Thioredoxin related transmembrane protein 1 (TMX1) in Chlorocebus sabaeus

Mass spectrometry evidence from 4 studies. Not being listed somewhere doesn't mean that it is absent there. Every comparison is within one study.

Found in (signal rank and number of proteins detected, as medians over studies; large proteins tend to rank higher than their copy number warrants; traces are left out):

- COS-7 cells  #690 of 7900 (1 study)
- Vero E6 cells  #1300 of 5100 (2 studies, 960 to 1600)
- Vero E6 cells (Chlorocebus sabaeus with Severe acute respiratory syndrome coronavirus 2)  #1400 of 4400 (3 studies, 1100 to 1700)